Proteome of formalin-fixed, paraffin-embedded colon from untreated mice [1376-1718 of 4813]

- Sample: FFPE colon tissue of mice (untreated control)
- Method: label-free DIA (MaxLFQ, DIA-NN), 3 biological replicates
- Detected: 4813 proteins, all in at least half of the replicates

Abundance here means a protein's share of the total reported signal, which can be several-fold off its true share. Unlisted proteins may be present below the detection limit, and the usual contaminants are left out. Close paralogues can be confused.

gene,name,amount (ppm),detected_in
Herc4,Probable E3 ubiquitin-protein ligase HERC4,83,3/3
Snrnp200,U5 small nuclear ribonucleoprotein 200 kDa helicase,83,3/3
Prpf19,Pre-mRNA-processing factor 19,83,3/3
Dync1li1,Cytoplasmic dynein 1 light intermediate chain 1,83,3/3
Ccar2,Cell cycle and apoptosis regulator protein 2,83,3/3
Mybbp1a,Myb-binding protein 1A,83,3/3
Gsdmd,Gasdermin-D,83,3/3
Prep,Prolyl endopeptidase,83,3/3
Caprin1,Caprin-1,83,3/3
Scamp1,Secretory carrier-associated membrane protein 1,83,3/3
Srm,Spermidine synthase,83,3/3
Npc2,NPC intracellular cholesterol transporter 2,82,3/3
Mcm3,DNA replication licensing factor MCM3,82,3/3
Psmd12,26S proteasome non-ATPase regulatory subunit 12,82,3/3
Vta1,Vacuolar protein sorting-associated protein VTA1 homolog,82,3/3
Cast,Calpastatin,82,3/3
Hspb2,Heat shock protein beta-2,82,3/3
Csnk2a1,Casein kinase II subunit alpha,82,3/3
Sun2,SUN domain-containing protein 2,82,3/3
Niban2,Protein Niban 2,82,3/3
Ociad2,OCIA domain-containing protein 2,82,3/3
Hmgcl,"Hydroxymethylglutaryl-CoA lyase, mitochondrial",82,3/3
Eif2s3x,"Eukaryotic translation initiation factor 2 subunit 3, X-linked",82,3/3
Endog,"Endonuclease G, mitochondrial",82,3/3
Clint1,Clathrin interactor 1,82,3/3
Vps29,Vacuolar protein sorting-associated protein 29,82,3/3
Ppid,Peptidyl-prolyl cis-trans isomerase D,82,3/3
Hypk,Huntingtin-interacting protein K,82,3/3
Mccc1,"Methylcrotonoyl-CoA carboxylase subunit alpha, mitochondrial",82,3/3
Ppp1r7,Protein phosphatase 1 regulatory subunit 7,82,3/3
Tom1,Target of Myb1 membrane trafficking protein,82,3/3
Iars1,"Isoleucine--tRNA ligase, cytoplasmic",82,3/3
Add1,Alpha-adducin,81,3/3
Trappc5,Trafficking protein particle complex subunit 5,81,3/3
Ube2l3,Ubiquitin-conjugating enzyme E2 L3,81,3/3
Stmn1,Stathmin,81,3/3
Anpep,Aminopeptidase N,81,3/3
Qsox1,Sulfhydryl oxidase 1,81,3/3
B4galnt2,"Beta-1,4 N-acetylgalactosaminyltransferase 2",81,3/3
Denr,Density-regulated protein,81,3/3
Ppm1a,Protein phosphatase 1A,81,3/3
Gmfb,Glia maturation factor beta,81,3/3
Cp,Ceruloplasmin,81,3/3
Pitpna,Phosphatidylinositol transfer protein alpha isoform,81,3/3
Eif3d,Eukaryotic translation initiation factor 3 subunit D,81,3/3
Lactb2,Endoribonuclease LACTB2,80,3/3
Tpr,Nucleoprotein TPR,80,3/3
Prpf8,Pre-mRNA-processing-splicing factor 8,80,3/3
Akr1b10,"Aldo-keto reductase family 1, member B10 (aldose reductase)",80,3/3
Emc2,ER membrane protein complex subunit 2,80,3/3
Sult1d1,Sulfotransferase 1 family member D1,80,3/3
Itga7,Integrin alpha-7,80,3/3
Ttll12,Tubulin--tyrosine ligase-like protein 12,79,3/3
Entpd5,Ectonucleoside triphosphate diphosphohydrolase 5,79,3/3
Opa1,"Dynamin-like GTPase OPA1, mitochondrial",79,3/3
Eif3f,Eukaryotic translation initiation factor 3 subunit F,79,3/3
Ap2m1,AP-2 complex subunit mu,79,3/3
Slk,STE20-like serine/threonine-protein kinase,79,3/3
Gpx3,Glutathione peroxidase 3,79,3/3
Smtnl2,Smoothelin-like protein 2,79,2/3
Naga,Alpha-N-acetylgalactosaminidase,79,3/3
Pcnp,PEST proteolytic signal-containing nuclear protein,79,3/3
Nfu1,"NFU1 iron-sulfur cluster scaffold homolog, mitochondrial",79,3/3
Fbn2,Fibrillin-2,79,3/3
Arrb1,Beta-arrestin-1,78,3/3
Ppp2cb,Serine/threonine-protein phosphatase 2A catalytic subunit beta isoform,78,3/3
Myo18a,Unconventional myosin-XVIIIa,78,3/3
Eftud2,116 kDa U5 small nuclear ribonucleoprotein component,78,3/3
Cnn2,Calponin-2,78,3/3
Galk1,Galactokinase,78,3/3
Slc26a3,Chloride anion exchanger,78,3/3
Phf5a,PHD finger-like domain-containing protein 5A,78,3/3
Mta2,Metastasis-associated protein MTA2,77,3/3
Phgdh,D-3-phosphoglycerate dehydrogenase,77,3/3
Tra2b,Transformer-2 protein homolog beta,77,3/3
Gdpd1,Lysophospholipase D GDPD1,77,3/3
Naa15,"N-alpha-acetyltransferase 15, NatA auxiliary subunit",77,3/3
Mical1,[F-actin]-monooxygenase MICAL1,77,3/3
Gnao1,Guanine nucleotide-binding protein G(o) subunit alpha,77,3/3
Atxn2l,Ataxin-2-like protein,77,3/3
Dmd,Dystrophin,77,3/3
Gar1,H/ACA ribonucleoprotein complex subunit 1,77,3/3
Dctn1,Dynactin subunit 1,77,3/3
Rdx,Radixin,77,3/3
Arfip1,Arfaptin-1,77,3/3
Irag1,"Inositol 1,4,5-triphosphate receptor associated 1",77,3/3
Snap23,Synaptosomal-associated protein 23,77,3/3
Eif4a2,Eukaryotic initiation factor 4A-II,76,3/3
Rcc2,Protein RCC2,76,3/3
Glod4,Glyoxalase domain-containing protein 4,76,3/3
Rpl37a,Large ribosomal subunit protein eL43,76,3/3
Ndufb8,"NADH dehydrogenase [ubiquinone] 1 beta subcomplex subunit 8, mitochondrial",76,3/3
Cnnm4,Metal transporter CNNM4,76,3/3
Cryab,Alpha-crystallin B chain,76,3/3
Timm50,Mitochondrial import inner membrane translocase subunit TIM50,76,3/3
Snrpb2,U2 small nuclear ribonucleoprotein B'',76,3/3
Pdap1,28 kDa heat- and acid-stable phosphoprotein,76,3/3
Tchh,Trichohyalin,76,2/3
Pck1,"Phosphoenolpyruvate carboxykinase, cytosolic [GTP]",75,3/3
Fus,RNA-binding protein FUS,75,3/3
Son,Protein SON,75,3/3
Tars2,"Threonine--tRNA ligase, mitochondrial",75,3/3
Cat,Catalase,75,3/3
Ddah2,Putative hydrolase DDAH2,75,3/3
Gk,Glycerol kinase,75,3/3
Ddx46,Probable ATP-dependent RNA helicase DDX46,75,3/3
Apmap,Adipocyte plasma membrane-associated protein,75,3/3
Eef1a2,Elongation factor 1-alpha 2,75,3/3
FAM120A,Constitutive coactivator of PPAR-gamma-like protein 1,75,3/3
Coro2a,Coronin-2A,75,3/3
Gart,Trifunctional purine biosynthetic protein adenosine-3,75,3/3
Pbxip1,Pre-B-cell leukemia transcription factor-interacting protein 1,75,3/3
Sumo2,Small ubiquitin-related modifier 2,75,3/3
Cpe,Carboxypeptidase E,75,3/3
Lsm7,U6 snRNA-associated Sm-like protein LSm7,74,3/3
Tppp,Tubulin polymerization-promoting protein,74,3/3
Snx9,Sorting nexin-9,74,3/3
Hagh,"Hydroxyacylglutathione hydrolase, mitochondrial",74,3/3
Ufc1,Ubiquitin-fold modifier-conjugating enzyme 1,74,3/3
Gps1,COP9 signalosome complex subunit 1,74,3/3
Vip,VIP peptides,74,3/3
Ppa2,"Inorganic pyrophosphatase 2, mitochondrial",74,3/3
Tstd1,Thiosulfate sulfurtransferase (rhodanese)-like domain-containing 1,74,3/3
Cep131,Centrosomal protein of 131 kDa,74,3/3
Aldh3a2,Aldehyde dehydrogenase family 3 member A2,74,3/3
Scp2,Sterol carrier protein 2,74,3/3
Mtx1,Metaxin-1,74,3/3
Chchd2,Coiled-coil-helix-coiled-coil-helix domain-containing protein 2,74,3/3
Nmt1,Glycylpeptide N-tetradecanoyltransferase 1,73,3/3
Mlec,Malectin,73,3/3
Sugt1,Protein SGT1 homolog,73,3/3
Srsf4,Serine/arginine-rich splicing factor 4,73,3/3
Esyt2,Extended synaptotagmin-2,73,3/3
Smc1a,Structural maintenance of chromosomes protein 1A,73,3/3
Lrba,Lipopolysaccharide-responsive and beige-like anchor protein,73,3/3
Atp5if1,"ATPase inhibitor, mitochondrial",73,3/3
Ap2b1,AP-2 complex subunit beta,73,3/3
Gna13,Guanine nucleotide-binding protein subunit alpha-13,73,3/3
Thrap3,Thyroid hormone receptor-associated protein 3,73,3/3
Rbm25,RNA-binding protein 25,73,3/3
P01723,Ig lambda-1 chain V region,73,3/3
Faf2,FAS-associated factor 2,73,3/3
Arpc1a,Actin-related protein 2/3 complex subunit 1A,72,3/3
Eif2ak2,"Interferon-induced, double-stranded RNA-activated protein kinase",72,3/3
Nudc,Nuclear migration protein nudC,72,3/3
Ndufb11,"NADH dehydrogenase [ubiquinone] 1 beta subcomplex subunit 11, mitochondrial",72,3/3
Gmps,GMP synthase [glutamine-hydrolyzing],72,3/3
Igbp1,Immunoglobulin-binding protein 1,72,3/3
RTRAF,"RNA transcription, translation and transport factor protein",72,3/3
Tnks1bp1,182 kDa tankyrase-1-binding protein,72,3/3
Sfxn1,Sideroflexin-1,72,3/3
Ptgs1,Prostaglandin G/H synthase 1,72,3/3
Hsd17b12,Very-long-chain 3-oxoacyl-CoA reductase,72,3/3
Pip4k2a,Phosphatidylinositol 5-phosphate 4-kinase type-2 alpha,72,3/3
Sec13,Protein SEC13 homolog,72,3/3
Cps1,"Carbamoyl-phosphate synthase [ammonia], mitochondrial",72,3/3
Mesd,LRP chaperone MESD,72,3/3
Faf1,FAS-associated factor 1,72,3/3
Mcts1,Malignant T-cell-amplified sequence 1,72,3/3
Ada,Adenosine deaminase,71,3/3
Cdc5l,Cell division cycle 5-like protein,71,3/3
Cspg4,Chondroitin sulfate proteoglycan 4,71,3/3
Myof,Myoferlin,71,3/3
Gclm,Glutamate--cysteine ligase regulatory subunit,71,3/3
Smpd3,Sphingomyelin phosphodiesterase 3,71,3/3
Hck,Tyrosine-protein kinase HCK,71,3/3
Srp68,Signal recognition particle subunit SRP68,71,3/3
Calml4,Calmodulin-like protein 4,71,3/3
Glg1,Golgi apparatus protein 1,70,3/3
Plscr1,Phospholipid scramblase 1,70,3/3
Eea1,Early endosome antigen 1,70,3/3
Acad12,"Acyl-Coenzyme A dehydrogenase family, member 12",70,3/3
Skp1,S-phase kinase-associated protein 1,70,3/3
Glb1,Beta-galactosidase,70,3/3
Top2b,DNA topoisomerase 2-beta,69,3/3
Serpina3k,Serine protease inhibitor A3K,69,3/3
Rbpms,RNA-binding protein with multiple splicing,69,3/3
Dhx15,ATP-dependent RNA helicase DHX15,69,3/3
Gfap,Glial fibrillary acidic protein,69,3/3
Acin1,Apoptotic chromatin condensation inducer in the nucleus,69,3/3
Erap1,Endoplasmic reticulum aminopeptidase 1,69,3/3
Aldh18a1,Delta-1-pyrroline-5-carboxylate synthase,69,3/3
Api5,Apoptosis inhibitor 5,69,3/3
Tmco1,Calcium load-activated calcium channel,69,3/3
Sbds,Ribosome maturation protein SBDS,69,3/3
Tmem109,Voltage-gated monoatomic cation channel TMEM109,69,3/3
Ctsb,Cathepsin B,69,3/3
Atad1,Outer mitochondrial transmembrane helix translocase,69,3/3
Xpnpep1,Xaa-Pro aminopeptidase 1,69,3/3
Bles03,UPF0696 protein C11orf68 homolog,69,3/3
Ranbp2,E3 SUMO-protein ligase RanBP2,69,3/3
Rab3d,Ras-related protein Rab-3D,69,3/3
Adam10,Disintegrin and metalloproteinase domain-containing protein 10,69,3/3
C3,Complement C3,69,3/3
Rad23a,UV excision repair protein RAD23 homolog A,69,3/3
Pfn2,Profilin-2,69,3/3
Impdh2,Inosine-5'-monophosphate dehydrogenase 2,69,3/3
Tnpo1,Transportin-1,68,3/3
Lgals3bp,Galectin-3-binding protein,68,3/3
Ppp1r2,Protein phosphatase inhibitor 2,68,3/3
Ranbp3,Ran-binding protein 3,68,3/3
Ptgr1,Prostaglandin reductase 1,68,3/3
Rps6ka3,Ribosomal protein S6 kinase alpha-3,68,3/3
U2af2,Splicing factor U2AF 65 kDa subunit,68,3/3
Tmsb4x,Thymosin beta-4,68,3/3
Lrp1,Prolow-density lipoprotein receptor-related protein 1,68,3/3
Gcn1,Stalled ribosome sensor GCN1,68,3/3
Prmt1,Protein arginine N-methyltransferase 1,68,3/3
Hspa2,Heat shock-related 70 kDa protein 2,68,3/3
Inf2,Inverted formin-2,68,3/3
Arl6ip5,PRA1 family protein 3,67,3/3
Ap1g2,AP-1 complex subunit gamma-like 2,67,3/3
Utrn,Utrophin,67,3/3
Mgll,Monoglyceride lipase,67,3/3
Tpp2,Tripeptidyl-peptidase 2,67,3/3
Acy1,Aminoacylase-1,67,3/3
Ppp1cc,Serine/threonine-protein phosphatase PP1-gamma catalytic subunit,67,3/3
Rps29,Small ribosomal subunit protein uS14,67,3/3
Ncam1,Neural cell adhesion molecule 1,67,3/3
Ptp4a1,Protein tyrosine phosphatase type IVA 1,67,3/3
Tsn,Translin,67,3/3
Ecpas,Proteasome adapter and scaffold protein ECM29,67,3/3
Rbm8a,RNA-binding protein 8A,67,3/3
Rnps1,RNA-binding protein with serine-rich domain 1,66,3/3
Ergic1,Endoplasmic reticulum-Golgi intermediate compartment protein 1,66,3/3
Ipo5,Importin-5,66,3/3
Lyn,Tyrosine-protein kinase Lyn,66,3/3
Cisd1,CDGSH iron-sulfur domain-containing protein 1,66,3/3
Fhl3,Four and a half LIM domains protein 3,66,3/3
Eif5b,Eukaryotic translation initiation factor 5B,66,3/3
Fgb,Fibrinogen beta chain,66,3/3
Gpx4,Phospholipid hydroperoxide glutathione peroxidase GPX4,66,3/3
Adss2,Adenylosuccinate synthetase isozyme 2,66,3/3
Gdi1,Rab GDP dissociation inhibitor alpha,66,3/3
Nmral1,NmrA-like family domain-containing protein 1,66,3/3
Bpnt2,"Golgi-resident adenosine 3',5'-bisphosphate 3'-phosphatase",66,3/3
Cd151,CD151 antigen,66,3/3
Pakap,PALM2-AKAP2 fusion protein,66,3/3
Rpl12,Large ribosomal subunit protein uL11,66,3/3
Xpo1,Exportin-1,66,3/3
Ap2a1,AP-2 complex subunit alpha-1,66,3/3
Pmpca,Mitochondrial-processing peptidase subunit alpha,66,3/3
Trp53i11,Tumor protein p53-inducible protein 11,65,3/3
Entpd1,Ectonucleoside triphosphate diphosphohydrolase 1,65,3/3
Sh3glb1,Endophilin-B1,65,3/3
Ythdf3,YTH domain-containing family protein 3,65,3/3
Itpa,Inosine triphosphate pyrophosphatase,65,3/3
Pnpt1,"Polyribonucleotide nucleotidyltransferase 1, mitochondrial",65,3/3
Lrpap1,Alpha-2-macroglobulin receptor-associated protein,65,3/3
Itga3,Integrin alpha-3,65,3/3
P06344,"H-2 class II histocompatibility antigen, A-U beta chain",65,3/3
Serpinb3a,"Serine (or cysteine) peptidase inhibitor, clade B (ovalbumin), member 3A",65,2/3
Bcl2l13,Bcl-2-like protein 13,65,3/3
Tgoln1,Trans-Golgi network integral membrane protein 1,65,3/3
Hmgb3,High mobility group protein B3,64,3/3
Sbspon,Somatomedin-B and thrombospondin type-1 domain-containing protein,64,3/3
Rbm47,RNA-binding protein 47,64,3/3
Mogs,Mannosyl-oligosaccharide glucosidase,64,3/3
Acaca,Acetyl-CoA carboxylase 1,64,3/3
Thy1,Thy-1 membrane glycoprotein,64,3/3
Eps15l1,Epidermal growth factor receptor substrate 15-like 1,64,3/3
Saa1,Serum amyloid A-1 protein,64,3/3
Fis1,Mitochondrial fission 1 protein,64,3/3
Itgav,Integrin alpha-V,64,3/3
Pfkl,"ATP-dependent 6-phosphofructokinase, liver type",64,3/3
Vps26a,Vacuolar protein sorting-associated protein 26A,64,3/3
Selenom,Selenoprotein M,64,3/3
Ctbp1,C-terminal-binding protein 1,64,3/3
Rida,2-iminobutanoate/2-iminopropanoate deaminase,64,3/3
Efl1,Elongation factor-like GTPase 1,63,3/3
Csnk1a1,Casein kinase I isoform alpha,63,3/3
F13a1,Coagulation factor XIII A chain,63,3/3
Phka2,"Phosphorylase b kinase regulatory subunit alpha, liver isoform",63,3/3
Cstb,Cystatin-B,63,3/3
Ap3b1,AP-3 complex subunit beta-1,63,3/3
Ces1d,Carboxylesterase 1D,63,3/3
Hnrnpr,Heterogeneous nuclear ribonucleoprotein R,63,3/3
Puf60,Poly(U)-binding-splicing factor PUF60,63,3/3
Rpgrip1l,Protein fantom,63,3/3
Plaa,Phospholipase A-2-activating protein,63,3/3
Sra1,Steroid receptor RNA activator 1,63,3/3
Asl,Argininosuccinate lyase,63,3/3
Akr1e2,"1,5-anhydro-D-fructose reductase",63,2/3
Ndufs8,"NADH dehydrogenase [ubiquinone] iron-sulfur protein 8, mitochondrial",63,3/3
Ahcyl1,S-adenosylhomocysteine hydrolase-like protein 1,63,3/3
Aldh16a1,Aldehyde dehydrogenase family 16 member A1,63,3/3
Cul1,Cullin-1,63,3/3
Fdxr,"NADPH:adrenodoxin oxidoreductase, mitochondrial",63,3/3
Ccdc9,Coiled-coil domain-containing protein 9,63,3/3
Atl3,Atlastin-3,63,3/3
Gls,"Glutaminase kidney isoform, mitochondrial",63,3/3
Xrcc5,X-ray repair cross-complementing protein 5,63,3/3
Bcl2l14,Apoptosis facilitator Bcl-2-like protein 14,63,3/3
Ina,Alpha-internexin,63,3/3
Urod,Uroporphyrinogen decarboxylase,63,3/3
Smpd2,Sphingomyelin phosphodiesterase 2,63,3/3
Irf2bp2,Interferon regulatory factor 2-binding protein 2,63,3/3
Obscn,Obscurin,62,2/3
Ank3,Ankyrin-3,62,3/3
Psmb9,Proteasome subunit beta type-9,62,3/3
Adsl,Adenylosuccinate lyase,62,3/3
Prkaa1,5'-AMP-activated protein kinase catalytic subunit alpha-1,62,3/3
Dcxr,L-xylulose reductase,62,3/3
Cbx1,Chromobox protein homolog 1,62,3/3
Pdia5,Protein disulfide-isomerase A5,62,3/3
Ebp,"3-beta-hydroxysteroid-Delta(8),Delta(7)-isomerase",62,3/3
Marcks,Myristoylated alanine-rich C-kinase substrate,62,3/3
Ufl1,E3 UFM1-protein ligase 1,62,3/3
Pitpnb,Phosphatidylinositol transfer protein beta isoform,62,3/3
Cmas,N-acylneuraminate cytidylyltransferase,62,3/3
Ehhadh,Peroxisomal bifunctional enzyme,62,3/3
Ndufa5,NADH dehydrogenase [ubiquinone] 1 alpha subcomplex subunit 5,62,3/3
Dmbt1,Scavenger receptor cysteine-rich domain-containing protein DMBT1,62,3/3
Msrb3,"Methionine-R-sulfoxide reductase B3, mitochondrial",62,3/3
Chmp4b,Charged multivesicular body protein 4b,62,3/3
H2-L,"H-2 class I histocompatibility antigen, L-D alpha chain",62,3/3
Sec61b,Protein transport protein Sec61 subunit beta,62,3/3
Plscr3,Phospholipid scramblase 3,62,3/3
Tsg101,Tumor susceptibility gene 101 protein,62,3/3
Eif3h,Eukaryotic translation initiation factor 3 subunit H,62,3/3
Skt,Sickle tail protein,61,3/3
Luc7l2,Putative RNA-binding protein Luc7-like 2,61,3/3
Bag3,BAG family molecular chaperone regulator 3,61,3/3
Sgta,Small glutamine-rich tetratricopeptide repeat-containing protein alpha,61,3/3
Abce1,ATP-binding cassette sub-family E member 1,61,3/3
Strn,Striatin,61,3/3
Cops5,COP9 signalosome complex subunit 5,61,3/3
Nxf1,Nuclear RNA export factor 1,61,3/3
Tax1bp3,Tax1-binding protein 3,61,3/3
Cops6,COP9 signalosome complex subunit 6,61,3/3
Myo15b,Myosin XVB,61,3/3
Pmpcb,Mitochondrial-processing peptidase subunit beta,61,3/3
Derl1,Derlin-1,61,3/3
Nomo1,BOS complex subunit NOMO1,61,3/3
Ltf,Lactotransferrin,61,3/3
Acot11,Acyl-coenzyme A thioesterase 11,61,3/3
Nit1,Deaminated glutathione amidase,61,3/3
Golga2,Golgin subfamily A member 2,61,3/3
Tomm70,Mitochondrial import receptor subunit TOM70,61,3/3
Nefl,Neurofilament light polypeptide,61,3/3
Rep15,Rab15 effector protein,61,3/3
Dmkn,Dermokine,60,2/3
Napa,Alpha-soluble NSF attachment protein,60,3/3